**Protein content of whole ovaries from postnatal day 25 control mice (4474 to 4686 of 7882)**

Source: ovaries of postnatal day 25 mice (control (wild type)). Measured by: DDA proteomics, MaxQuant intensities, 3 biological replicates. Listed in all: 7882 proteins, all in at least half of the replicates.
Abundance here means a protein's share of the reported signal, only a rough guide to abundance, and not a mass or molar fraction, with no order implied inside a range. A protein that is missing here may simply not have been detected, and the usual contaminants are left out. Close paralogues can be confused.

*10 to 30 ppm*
Acbd6
Acsl3
Actr10
Adam17
Aldoc
Angptl2
Ano10
Aplp2
Arhgap12
Arhgap35
Ark2n
Arl6
Ascc1
Atf1
Atf2
Atg7
Atp6v0a2
Atpaf1
B4galt1
Baz2b
Bcl7b
Bdh1
Bicd2
Bmp2k
Bnip3l
Brd8
Brms1l
CA174_MOUSE
Cadm1
Casp9
Cdk13
CE024_MOUSE
Cfap36
Cfp
Chm
Cmss1
Cnot6l
Cog5
Col9a2
Cpd
Crnkl1
Csnk1d
Ctbs
Ctdspl2
Cwc25
Cyb5r1
D3Ertd751e
Ddhd1
Decr2
Dhrs11
Dhx29
Diaph1
Diaph2
Dnajc5
Dph5
Dpp8
Dsp
E2f4
Elf2
Ell
Elmod2
Endod1
Ephb4
F10
Fam107b
Fam133b
Fam76b
Fbxo7
Fcgr2
Fgd1
Fnbp1l
Fstl1
Fzd7
Glmn
Gpcpd1
Gstk1
Gstm4
Hax1
Hcls1
Hmg20b
Hmga2
Hscb
Igfbp4
Impact
Insr
Ints10
Ints2
Ints8
Irag1
Jmy
Kct2
Kdm3a
Kiaa2013
Kif11
Kif3b
Lancl3
Limd1
Lrrc8a
LRWD1
Luzp1
Map2k3
Mcl1
Med27
Med4
Med9
Mga
Mindy3
Mlycd
Mocs1
Morf4l1
Mrpl58
Mrps16
Mrps25
Mtatp6
Mtf2
Mtif2
Myo1e
Nabp2
Ncdn
Neu1
Nlrx1
Nme7
Nqo1
Ntan1
Osbpl8
P4ha2
Parl
Pcdhga4
Pcif1
Pctp
Pelo
Pex3
Pi4k2a
Plau
Polr1d
Prim1
Prmt9
Pum3
Rab12
Rab35
Rala
Rars2
Rbm38
Rcbtb2
Rcl1
Rhob
Rictor
Rpp40
Rps6ka5
Rptor
Rpusd2
Rrp7a
Scyl2
Sdsl
Selenon
Serhl
Slc25a51
Slc38a10
Slc43a3
Slc9a1
Snap29
Spats2
Spen
Srek1
Ssna1
Stat2
Steap4
Steep1
Ston2
Strip1
Stx17
Stx18
Tacc3
Tada3
Taf5l
Tbc1d4
Tbc1d5
Tbl2
Tbp
Tjap1
TLS1_MOUSE
Tm9sf1
Tmem259
Tnrc6b
Tom1l1
Tradd
Trappc1
Trappc2l
Trappc5
Trim47
Trip10
Trmt1
Trrap
Tshz1
Tubgcp6
Uaca
Uevld
Ufsp2
Unc45a
Usp39
Utp4
Wdr45b
Wdr70
Wdr89
Wdr91
Zfand6
Zfp36l2
Znf280d
Znf592
Znf598
Znf654
Znf830
Zscan21